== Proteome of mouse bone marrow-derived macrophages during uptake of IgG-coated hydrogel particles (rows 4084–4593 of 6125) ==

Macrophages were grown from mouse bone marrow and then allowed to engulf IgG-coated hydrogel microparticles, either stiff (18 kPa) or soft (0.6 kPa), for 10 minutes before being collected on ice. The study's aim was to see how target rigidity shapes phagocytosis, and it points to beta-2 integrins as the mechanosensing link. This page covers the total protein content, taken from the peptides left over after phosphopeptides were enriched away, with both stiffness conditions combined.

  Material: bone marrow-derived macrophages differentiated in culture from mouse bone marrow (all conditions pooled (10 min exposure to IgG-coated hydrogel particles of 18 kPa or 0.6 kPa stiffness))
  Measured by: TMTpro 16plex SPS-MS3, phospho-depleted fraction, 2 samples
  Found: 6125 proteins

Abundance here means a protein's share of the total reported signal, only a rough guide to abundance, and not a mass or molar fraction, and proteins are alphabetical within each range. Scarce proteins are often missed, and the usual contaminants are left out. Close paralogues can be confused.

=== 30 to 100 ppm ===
Gene,Name
Abcc4,"ATP-binding cassette, sub-family C (CFTR/MRP), member 4"
Abhd5,1-acylglycerol-3-phosphate O-acyltransferase ABHD5
Abt1,Activator of basal transcription 1
Acp6,Lysophosphatidic acid phosphatase type 6
Acsf2,"Medium-chain acyl-CoA ligase ACSF2, mitochondrial"
Ada,Adenosine deaminase
Adcy7,Adenylate cyclase
Adipor1,"Adiponectin receptor 1, isoform CRA_b"
Akap11,A kinase (PRKA) anchor protein 11
Akap8l,A-kinase anchor protein 8-like
Akt2,Uncharacterized protein
Alad,Delta-aminolevulinic acid dehydratase
Aldh6a1,"Methylmalonate-semialdehyde/malonate-semialdehyde dehydrogenase [acylating], mitochondrial"
Alg11,Mannosyltransferase IV(V)
Alg8,"Alpha-1,3-glucosyltransferase"
Alkbh3,Alpha-ketoglutarate-dependent dioxygenase alkB homolog 3
Anapc2,MKIAA1406 protein
Anapc7,Anaphase-promoting complex subunit 7
Ank,Progressive ankylosis
Ankib1,RBR-type E3 ubiquitin transferase
Ankmy2,Ankyrin repeat and MYND domain-containing protein 2
Aoah,Aoah protein
Ap1s2,AP complex subunit sigma
Aptx,Aptx protein
Arf2,ADP-ribosylation factor 2
Arl14ep,ARL14 effector protein
Arsb,Arylsulfatase B
Atp11a,Phospholipid-transporting ATPase
Atp13a2,Cation-transporting ATPase
Atp9b,Phospholipid-transporting ATPase
Atxn1,Ataxin-1
Aup1,Ancient ubiquitous protein 1
B4galt7,"Beta-1,4-galactosyltransferase 7"
Brd9,Bromodomain-containing protein 9
Brpf1,"Bromodomain and PHD finger containing, 1"
C3ar1,C3a anaphylatoxin chemotactic receptor
Caap1,Caspase activity and apoptosis inhibitor 1
Calcoco1,Calcium-binding and coiled-coil domain-containing protein 1
Card19,Caspase recruitment domain-containing protein 19
Carnmt1,Carnosine N-methyltransferase
Cask,Cask protein
Cav2,Caveolin
Cbx4,E3 SUMO-protein ligase CBX4
Ccl5,C-C motif chemokine
Ccna2,Cyclin-A2
Ccnk,Cyclin-K
Ccs,Copper chaperone for superoxide dismutase
Cd28,IGv domain-containing protein
Cd302,CD302 antigen
Cd82,Tetraspanin
Cdc27,Cell division cycle protein 27 homolog
Cdkal1,Threonylcarbamoyladenosine tRNA methylthiotransferase
Cdyl2,Chromo domain-containing protein
Cept1,Choline/ethanolaminephosphotransferase 1
Chchd5,Coiled-coil-helix-coiled-coil-helix domain containing 5
Chkb,Choline/ethanolamine kinase
Chm,Rab proteins geranylgeranyltransferase component A
Chtop,2500003M10Rik protein
Cks1b,Cyclin-dependent kinases regulatory subunit 1
Clec5a,C-type lectin domain family 5 member A
Clk2-scamp3,Secretory carrier-associated membrane protein
Clns1a,"Chloride channel, nucleotide-sensitive, 1A"
Clpb,"ClpB caseinolytic peptidase B homolog (E. coli), isoform CRA_c"
Cmtm6,CKLF-like MARVEL transmembrane domain-containing protein 6
Cnot11,CCR4-NOT transcription complex subunit 11
Cnot7,CCR4-NOT transcription complex subunit 7
Col15a1,Collagen alpha-1(XV) chain
Coq7,"5-demethoxyubiquinone hydroxylase, mitochondrial"
Cox6a1,"Cytochrome c oxidase subunit 6A1, mitochondrial"
Cox6c,Cytochrome c oxidase subunit 6C
Crybg3,Beta/gamma crystallin domain-containing protein 3
Csf2ra,"Colony stimulating factor 2 receptor, alpha, low-affinity (Granulocyte-macrophage)"
Cwf19l2,CWF19-like protein 2
Dad1,Dolichyl-diphosphooligosaccharide--protein glycosyltransferase subunit DAD1
Dctn5,Dynactin subunit 5
Dctn6,Dynactin subunit 6
Ddx47,DEAD (Asp-Glu-Ala-Asp) box polypeptide 47
Dennd4a,DENN/MADD domain-containing 4A
Dgcr8,Microprocessor complex subunit DGCR8
Dhx37,DEAH (Asp-Glu-Ala-His) box polypeptide 37
Dhx40,Probable ATP-dependent RNA helicase DHX40
Diexf,Expressed sequence AA408296
Dmxl2,DmX-like protein 2
Dnaaf5,Dynein axonemal assembly factor 5
Dnajb12,DnaJ homolog subfamily B member 12
Dnmbp,Dynamin-binding protein
Dnph1,5-hydroxymethyl-dUMP N-hydrolase
Dph2,2-(3-amino-3-carboxypropyl)histidine synthase subunit 2
Dph5,Diphthine methyl ester synthase
Dtd2,D-aminoacyl-tRNA deacylase 2
Dtymk,Thymidylate kinase
Dynll2,"Dynein light chain 2, cytoplasmic"
Dynlrb1,Dynein light chain roadblock
Dynlt1,Dynein light chain Tctex-type 1
Eaf1,ELL-associated factor 1
Edem1,"alpha-1,2-Mannosidase"
Ehmt1,Histone-lysine N-methyltransferase EHMT1
Eif2ak4,eIF-2-alpha kinase GCN2
Ell,RNA polymerase II elongation factor ELL
Emsy,BRCA2-interacting transcriptional repressor EMSY
Ensa,Alpha-endosulfine
Eppk1,Epiplakin
Ercc1,DNA excision repair protein ERCC-1
Ercc3,General transcription and DNA repair factor IIH helicase/translocase subunit XPB
Ergic2,Endoplasmic reticulum-Golgi intermediate compartment protein 2
Etv6,Uncharacterized protein
Exosc2,Exosome complex component RRP4
Exosc4,Exosome complex component RRP41
Exosc9,Exosc9 protein
Fabp7,"Fatty acid-binding protein, brain"
Fam120b,Constitutive coactivator of peroxisome proliferator-activated receptor gamma
Fam168a,Protein FAM168A
Fbln2,"Fibulin 2, isoform CRA_b"
Fer,Tyrosine-protein kinase Fer
Ferry3,FERRY endosomal RAB5 effector complex subunit 3
Fig4,SAC domain-containing protein
Foxk1,Forkhead box protein K1
Frmd4a,FERM domain-containing protein 4A
Gamt,Guanidinoacetate N-methyltransferase
Gar1,H/ACA ribonucleoprotein complex subunit
Gcat,"2-amino-3-ketobutyrate coenzyme A ligase, mitochondrial"
Gcdh,"Glutaryl-CoA dehydrogenase, mitochondrial"
Gde1,Glycerophosphodiester phosphodiesterase 1
Gid4,Glucose-induced degradation protein 4 homolog
Gins4,DNA replication complex GINS protein SLD5
Gm15800,HECT domain E3 ubiquitin protein ligase 4
Gm50478,Asnsd1 upstream reading frame
Gng12,Guanine nucleotide-binding protein subunit gamma
Gnpda2,Glucosamine-6-phosphate deaminase 2
Golim4,Golgi integral membrane protein 4
Gorasp1,GRASP55_65 domain-containing protein
Gpr137b,Uncharacterized protein
Grhpr,Glyoxylate reductase/hydroxypyruvate reductase
Haus7,HAUS augmin-like complex subunit 7
Havcr2,Hepatitis A virus cellular receptor 2
Hbbt1,Beta-globin
HC,MAb 110 heavy chain
Herc2,E3 ubiquitin-protein ligase HERC2
Hmg20a,High mobility group protein 20A
Hnrnph3,Heterogeneous nuclear ribonucleoprotein H3
Hypk,Huntingtin-interacting protein K
Ifnar2,Interferon alpha/beta receptor 2
Igf2bp3,Insulin-like growth factor 2 mRNA-binding protein 3
Il1rap,Interleukin-1 receptor accessory protein
Ilvbl,2-hydroxyacyl-CoA lyase 2
IntS13,Integrator complex subunit 13
Irf9,Interferon regulatory factor 9
Isg20l2,Interferon-stimulated 20 kDa exonuclease-like 2
Itpkb,Kinase
Jmjd6,Phosphatidylserine receptor transcript variant 2
Keap1,Kelch-like ECH-associated protein 1
Kif14,Kinesin-like protein KIF14
Kif18b,Kinesin-like protein KIF18B
Knop1,Lysine-rich nucleolar protein 1
Krr1,KRR1 small subunit processome component homolog
Lancl2,LanC-like protein 2
Lars2,Uncharacterized protein
LOC384413,G8(Anti-MRBC hybridoma) light chain
Lrp6,Low-density lipoprotein receptor-related protein
Lrrc58,Leucine-rich repeat-containing protein 58
Lrrc8a,Volume-regulated anion channel subunit LRRC8A
Mad1l1,Mitotic spindle assembly checkpoint protein MAD1
Mafg,Transcription factor MafG
Map3k3,Mitogen-activated protein kinase kinase kinase 3
Mapkapk5,MAP kinase-activated protein kinase 5
Marcksl1,MARCKS-related protein
Mau2,MAU2 chromatid cohesion factor homolog
Mbd3,Methyl-CpG-binding domain protein 3
Mcrs1,Microspherule protein 1
Mcub,"Calcium uniporter regulatory subunit MCUb, mitochondrial"
Med10,Mediator of RNA polymerase II transcription subunit 10
Med16,Mediator of RNA polymerase II transcription subunit 16
Med20,Mediator of RNA polymerase II transcription subunit 20
Mettl13,eEF1A lysine and N-terminal methyltransferase
Mfn2,Mitofusin-2
Mgst3,"Glutathione S-transferase 3, mitochondrial"
Mib1,Mib1 protein
Micos13,MICOS complex subunit MIC13
Mipep,Peptidase_M3 domain-containing protein
Mkrn1,E3 ubiquitin-protein ligase makorin-1
Mlycd,"Malonyl-CoA decarboxylase, mitochondrial"
Mmgt1,ER membrane protein complex subunit 5
Mob2,MOB kinase activator 2
Morc2a,ATPase MORC2A
Mrps18b,Uncharacterized protein
Mrps2,Small ribosomal subunit protein uS2m
Mtpn,Myotrophin
Mvb12b,Multivesicular body subunit 12B
N4bp1,NEDD4-binding protein 1
Nanp,N-acylneuraminate-9-phosphatase
Nat2,Arylamine N-acetyltransferase 2
Nat9,Alpha/beta-tubulin-N-acetyltransferase 9
Ncbp2,Nuclear cap-binding protein subunit 2
Nck2,Cytoplasmic protein NCK2
Ncoa5,Uncharacterized protein
Ncoa6,Uncharacterized protein
ND2,NADH-ubiquinone oxidoreductase chain 2
Nde1,Nuclear distribution protein nudE homolog 1
Ndufa6,NADH dehydrogenase [ubiquinone] 1 alpha subcomplex subunit 6
Ndufaf1,"Complex I intermediate-associated protein 30, mitochondrial"
Ndufaf4,NADH dehydrogenase [ubiquinone] 1 alpha subcomplex assembly factor 4
Ndufs5,NADH dehydrogenase [ubiquinone] iron-sulfur protein 5
Ndufs6,"NADH dehydrogenase [ubiquinone] iron-sulfur protein 6, mitochondrial"
Ndufs7,"NADH dehydrogenase [ubiquinone] iron-sulfur protein 7, mitochondrial"
Nenf,Neudesin
Nfatc1,Nuclear factor of activated T-cells c1 isoform IA-IXL
Nfkbia,NF-kappa-B inhibitor alpha
Nfyc,Nfyc protein
Nkapl,NKAP-like protein
Nkrf,NF-kappa-B-repressing factor
Nmral1,NmrA-like family domain-containing protein 1
Nudt16l1,Tudor-interacting repair regulator protein
Nudt2,Nudix hydrolase domain-containing protein
Nup35,Nucleoporin NUP35
Nupl1,MKIAA0410 protein
Nusap1,Nucleolar and spindle-associated protein 1
Ogfod1,Prolyl 3-hydroxylase OGFOD1
Ogfod3,2-oxoglutarate and iron-dependent oxygenase domain-containing protein 3
Oxa1l,Uncharacterized protein
P4ha2,"Procollagen-proline, 2-oxoglutarate 4-dioxygenase (Proline 4-hydroxylase), alpha II polypeptide, isoform CRA_f"
Pafah2,Platelet-activating factor acetylhydrolase
Pam16,Mitochondrial import inner membrane translocase subunit TIM16
Pank4,4'-phosphopantetheine phosphatase
Parn,Poly(A)-specific ribonuclease PARN
Parp2,Poly [ADP-ribose] polymerase 2
Paxip1,PAX-interacting protein 1
Pcyox1l,Prenylcysteine oxidase 1-like
Pdlim4,PDZ and LIM domain protein 4
Pex1,Peroxisomal ATPase PEX1
Phf2,Lysine-specific demethylase PHF2
Phf6,PHD finger protein 6
Phip,PH-interacting protein
Phyh,"Phytanoyl-CoA hydroxylase, isoform CRA_a"
Pik3cd,"Phosphatidylinositol 4,5-bisphosphate 3-kinase catalytic subunit"
Pip5k1a,Phosphatidylinositol 4-phosphate 5-kinase type-1 alpha
Pisd,"Phosphatidylserine decarboxylase proenzyme, mitochondrial"
Plp2,Proteolipid protein 2
Pnpla6,Patatin-like phospholipase domain-containing protein 6
Pole3,DNA polymerase epsilon subunit 3
Polr2c,DNA-directed RNA polymerase II subunit RPB3
Polr2g,DNA-directed RNA polymerase II subunit RPB7
Ppan,Suppressor of SWI4 1 homolog
Ppfibp2,Liprin-beta-2
Ppil1,Peptidyl-prolyl cis-trans isomerase
Prrc2b,Protein PRRC2B
Psen1,Presenilin
Ptcd2,"Pentatricopeptide repeat-containing protein 2, mitochondrial"
Pym1,Partner of Y14 and mago
Rab5a,Ras-related protein Rab-5A
Rad51,DNA repair protein RAD51 homolog 1
Ralgapa1,Ral GTPase-activating protein subunit alpha-1
Rap2a,Ras-related protein Rap-2a
Rbks,Ribokinase
Rbm34,RNA-binding protein 34
Rbm8a,RNA-binding protein 8A
Rbsn,Rabenosyn-5
Rcbtb2,RCC1 and BTB domain-containing protein 2
Rchy1,Ring finger and CHY zinc finger domain containing 1
Rdh13,Retinol dehydrogenase 13
Reep4,Receptor expression-enhancing protein 4
Rfc5,AAA domain-containing protein
Rfk,Riboflavin kinase
Riox1,Ribosomal oxygenase 1
Ripk2,Receptor-interacting serine/threonine-protein kinase 2
Rmdn3,Regulator of microtubule dynamics protein 3
Rnf115,RING-type domain-containing protein
Rnf123,E3 ubiquitin-protein ligase RNF123
Rnf149,E3 ubiquitin-protein ligase RNF149
Rnf31,Putative Ariadne-like ubiquitin ligase PAUL
Rpl8,Large ribosomal subunit protein uL2
Rplp1,Large ribosomal subunit protein P1
Rps28,40S ribosomal protein S28
Rptor,4932417H02Rik protein
Rsl24d1,Probable ribosome biogenesis protein RLP24
Rspry1,RING finger and SPRY domain-containing protein 1
Rsrc2,Arginine/serine-rich coiled-coil protein 2
Samd1,Sterile alpha motif domain-containing protein 1
Sap130,Histone deacetylase complex subunit SAP130
Sbf2,Myotubularin-related protein 13
Scfd2,Sec1 family domain-containing protein 2
Scin,MKIAA1905 protein
Scrn3,Secernin-3
Sdad1,Protein SDA1
Senp6,"SUMO/sentrin specific peptidase 6, isoform CRA_a"
Sh3bp2,SH3 domain-binding protein 2
Sh3bp5,SH3 domain-binding protein 5
Slamf7,SLAM family member 7
Slc12a4,Uncharacterized protein
Slc25a46,"RIKEN cDNA 1200007B05, isoform CRA_a"
Slc28a2,Sodium/nucleoside cotransporter
Slc35b2,Adenosine 3'-phospho 5'-phosphosulfate transporter 1
Slc35e1,Solute carrier family 35 member E1
Slit1,Slit homolog 1 protein
Smad2,Mothers against decapentaplegic homolog 2
Smad4,Mothers against decapentaplegic homolog
Smap,Small acidic protein
Smap1,Stromal membrane-associated protein 1
Smarcal1,SWI/SNF-related matrix-associated actin-dependent regulator of chromatin subfamily A-like protein 1
Smc5,Structural maintenance of chromosomes protein 5
Smg6,Telomerase-binding protein EST1A
Smpd4,Sphingomyelin phosphodiesterase 4
Snapin,SNARE-associated protein Snapin
Snrpe,Small nuclear ribonucleoprotein E
Sntb2,"Syntrophin, basic 2"
Spn,"MCG145268, isoform CRA_a"
Srfbp1,Serum response factor-binding protein 1
Srsf10,RRM domain-containing protein
St3gal1,"CMP-N-acetylneuraminate-beta-galactosamide-alpha-2,3-sialyltransferase 1"
Stambp,MPN domain-containing protein
Sting1,Stimulator of interferon genes protein
Stk11ip,Serine/threonine-protein kinase 11-interacting protein
Stk17b,Serine/threonine-protein kinase 17B
Stk25,Serine/threonine-protein kinase 25
Stx16,Stx16 protein
Suz12,Polycomb protein Suz12
Synj2bp,Synaptojanin-2-binding protein
Tatdn1,Deoxyribonuclease TATDN1
Tbc1d9,Tbc1d9 protein
Tbl1xr1,F-box-like/WD repeat-containing protein TBL1XR1
Tbp,"TATA box binding protein, isoform CRA_a"
Tdp1,Tdp1 protein
Tefm,"Transcription elongation factor, mitochondrial"
Telo2,Telomere length regulation protein TEL2 homolog
Thoc6,THO complex subunit 6 homolog
Timm10,Mitochondrial import inner membrane translocase subunit Tim10
Timm17a,Mitochondrial import inner membrane translocase subunit TIM17
Tinagl1,Tubulointerstitial nephritis antigen-like
Tlr3,TIR domain-containing protein
Tlr9,Toll-like receptor 9
Tm7sf3,Transmembrane 7 superfamily member 3
Tma16,Translation machinery-associated protein 16
Tmem104,Transmembrane protein 104
Tmem154,Transmembrane protein 154
Tmem205,Transmembrane protein 205
Tmem209,Transmembrane protein 209
Tmem259,Membralin
Tmem260,Protein O-mannosyl-transferase TMEM260
Tmem33,Transmembrane protein 33
Tmppe,Transmembrane protein with metallophosphoesterase domain
Tomm22,Mitochondrial import receptor subunit TOM22 homolog
Tomm5,Mitochondrial import receptor subunit TOM5 homolog
Trappc1,"Trafficking protein particle complex 1, isoform CRA_a"
Trappc13,Trafficking protein particle complex subunit 13
Trappc2l,Trafficking protein particle complex subunit 2-like protein
Trappc5,Trafficking protein particle complex subunit 5
Trim3,Tripartite motif-containing protein 3
Triobp,TRIO and F-actin-binding protein
Trmt10a,tRNA methyltransferase 10 homolog A
Trmt112,Multifunctional methyltransferase subunit TRM112-like protein
Trps1,Trps1 protein
Tsc2,Tuberin
Ttc12,Tetratricopeptide repeat protein 12
Ttc17,Tetratricopeptide repeat protein 17
Txndc15,Thioredoxin domain-containing protein 15
Txnl4a,"MCG141091, isoform CRA_a"
Uap1,UDP-N-acetylhexosamine pyrophosphorylase
Ube2f,NEDD8-conjugating enzyme UBE2F
Ubl3,Ubiquitin-like protein 3
Ubp1,Upstream-binding protein 1
Uck1,Uridine-cytidine kinase 1
Uri1,Unconventional prefoldin RPB5 interactor
Usp33,Ubiquitin carboxyl-terminal hydrolase
Uvrag,Uncharacterized protein
Uxs1,UDP-glucuronic acid decarboxylase 1
Vamp4,Vesicle-associated membrane protein 4
Vezt,Vezatin
Vps13d,Vacuolar protein sorting 13D
Vps25,Vacuolar protein-sorting-associated protein 25
Vps28,Vacuolar protein sorting-associated protein 28 homolog
Vti1a,Vesicle transport through interaction with t-SNAREs homolog 1A
Wasl,Actin nucleation-promoting factor WASL
Wbp4,WW domain-binding protein 4
Wdr45,WD repeat domain phosphoinositide-interacting protein 4
Wdr55,WD repeat-containing protein 55
Wipi1,WD repeat domain phosphoinositide-interacting protein 1
Wwp1,E3 ubiquitin-protein ligase
Xpo4,Exportin-4
Yif1b,Protein YIF1B
Yy1,Transcriptional repressor protein YY1
Zc3h13,Zinc finger CCCH domain-containing protein 13
Zdhhc20,Palmitoyltransferase ZDHHC20
Zmym2,Zinc finger MYM-type protein 2
Zmynd11,Zmynd11 protein
Znf281,Zinc finger protein 281
Znf318,Zinc finger protein 318
Znf598,E3 ubiquitin-protein ligase ZNF598

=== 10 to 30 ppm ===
Gene,Protein name
Abca13,ATP-binding cassette sub-family A member 13
Acsl3,Fatty acid CoA ligase Acsl3
Acss1,"Acetyl-coenzyme A synthetase 2-like, mitochondrial"
Ado,2-aminoethanethiol dioxygenase
Aida,"Axin interactor, dorsalization-associated protein"
Arap3,"Arf-GAP with Rho-GAP domain, ANK repeat and PH domain-containing protein 3"
Asxl2,Asxl2 protein
AU022252,Uncharacterized protein C1orf50 homolog
Aurka,Aurora kinase A
Bcl10,B-cell leukemia/lymphoma 10
C1galt1c1,C1GALT1-specific chaperone 1
Cbll1,E3 ubiquitin-protein ligase Hakai
Ccdc134,Coiled-coil domain-containing protein 134
Ccdc53,WASH complex subunit 3
Ccm2,Cerebral cavernous malformations protein 2 homolog
Cd97,Adhesion G protein-coupled receptor E5
Cdc42se2,CDC42 small effector protein 2
Cebpa,BZIP domain-containing protein
Cerk,Ceramide kinase
Cgas,Cyclic GMP-AMP synthase
Chid1,Chitinase domain-containing protein 1
Chil4,Chitinase-like protein 4
Clasrp,CLK4-associating serine/arginine rich protein
Cnot8,CCR4-NOT transcription complex subunit 8
Col6a1,Collagen alpha-1(VI) chain
Commd2,COMM domain containing 2
Coq9,"Ubiquinone biosynthesis protein COQ9, mitochondrial"
COX2,Cytochrome c oxidase subunit 2
Cpox,"Oxygen-dependent coproporphyrinogen-III oxidase, mitochondrial"
Cx3cr1,G_PROTEIN_RECEP_F1_2 domain-containing protein
Czib,CXXC motif containing zinc binding protein
D17H6S53E,"DNA segment, Chr 17, human D6S53E"
Daam1,MKIAA0666 protein
Dgkh,Diacylglycerol kinase
Dguok,"Deoxyguanosine kinase, mitochondrial"
Diablo,Diablo IAP-binding mitochondrial protein
Dnajc9,DnaJ homolog subfamily C member 9
E2f4,Transcription factor E2F4
Ece1,Endothelin-converting enzyme 1
Endog,"Endonuclease G, mitochondrial"
Eps8,SH3 domain-containing protein
Exosc6,Exosome complex component MTR3
Fam118b,Protein FAM118B
Fancd2,Uncharacterized protein
Fchsd2,F-BAR and double SH3 domains protein 2
Fto,Alpha-ketoglutarate-dependent dioxygenase FTO
Gcc1,GRIP and coiled-coil domain-containing protein 1
Gm20498,Predicted gene 20498
Gng5,Guanine nucleotide-binding protein G(I)/G(S)/G(O) subunit gamma-5
Gnl3l,Guanine nucleotide-binding protein-like 3-like protein
Gpcpd1,Glycerophosphocholine phosphodiesterase GPCPD1
Gpr84,G-protein coupled receptor 84
Gstz1,Maleylacetoacetate isomerase
H3-3a,Histone H3.3
Hdac3,Histone deacetylase 3
Ints12,Integrator complex subunit 12
Ints6l,Integrator complex subunit 6-like
Kif2b,Kinesin-like protein
Lipe,Hormone-sensitive lipase
Mast2,"Microtubule associated serine/threonine kinase 2, isoform CRA_b"
Mbd1,Methyl-CpG-binding domain protein 1
Med19,Mediator of RNA polymerase II transcription subunit 19
Mrpl16,Large ribosomal subunit protein uL16m
Mrpl2,"39S ribosomal protein L2, mitochondrial"
Mrps17,Small ribosomal subunit protein uS17m
Mrps35,Small ribosomal subunit protein mS35
Ms4a6c,Membrane-spanning 4-domains subfamily A member 6C
Myd88,Myeloid differentiation primary response protein MyD88
N6amt2,EEF1A lysine methyltransferase 1
Naaa,Uncharacterized protein
Ndufb11,"NADH dehydrogenase [ubiquinone] 1 beta subcomplex subunit 11, mitochondrial"
Nip7,60S ribosome subunit biogenesis protein NIP7 homolog
Nsmaf,Protein FAN
Nsmce4a,Non-structural maintenance of chromosomes element 4
Oasl1,2'-5'-oligoadenylate synthase-like protein 1
Ophn1,Uncharacterized protein
Orc6,Origin recognition complex subunit 6
Pask,PAS domain containing serine/threonine kinase
Plcg1,"1-phosphatidylinositol 4,5-bisphosphate phosphodiesterase gamma"
Pphln1,"Periphilin 1, isoform CRA_a"
Prkdc,DNA-dependent protein kinase catalytic subunit
Prmt7,Protein arginine N-methyltransferase 7
Prpf39,Pre-mRNA-processing factor 39
Rab20,"RAB20, member RAS oncogene family"
Rabepk,Rab9 effector protein with kelch motifs
Rad18,E3 ubiquitin-protein ligase RAD18
Rela,Transcription factor p65
Rida,2-iminobutanoate/2-iminopropanoate deaminase
Rnf214,RING finger protein 214
Rpap1,RNA polymerase II-associated protein 1
Rps19bp1,Active regulator of SIRT1
Rsad2,S-adenosylmethionine-dependent nucleotide dehydratase RSAD2
Rttn,Rotatin
Samd8,Sterile alpha motif domain containing 8
Sec61b,Protein transport protein Sec61 subunit beta
Sgsh,N-sulfoglucosamine sulfohydrolase
Sh3bgrl2,SH3 domain-binding glutamic acid-rich-like protein
Sin3b,Paired amphipathic helix protein Sin3b
Slc12a9,Solute carrier family 12 member 9
Slc25a20,"Solute carrier family 25 (Mitochondrial carnitine/acylcarnitine translocase), member 20"
Slc9a1,Sodium/hydrogen exchanger
Slc9a6,Sodium/hydrogen exchanger
Spryd3,SPRY domain-containing 3
Srxn1,Sulfiredoxin-1
Surf2,Surfeit gene 2
Tarbp2,RISC-loading complex subunit TARBP2
Tbc1d4,TBC1 domain family member 4
Tgfbr1,Receptor protein serine/threonine kinase
Tmem168,Transmembrane protein 168
Tmem19,Transmembrane protein 19
Tmem230,Transmembrane protein 230
Trappc2,Trafficking protein particle complex subunit 2
Ttc13,Tetratricopeptide repeat domain 13
Tti2,TELO2-interacting protein 2
Ube2d1,Ubiquitin-conjugating enzyme E2 D1
Usp38,MKIAA1891 protein
Vamp2,Vesicle-associated membrane protein 2
Vimp,"Histocompatibility 47, isoform CRA_b"
Vma12,Vacuolar ATPase assembly protein VMA12
Wdr4,tRNA (guanine-N(7)-)-methyltransferase non-catalytic subunit WDR4
Wdr47,WD repeat-containing protein 47
Wdr77,Methylosome protein WDR77
Xaf1,XIAP-associated factor 1
Zbed5,"Zinc finger, BED type-containing 5"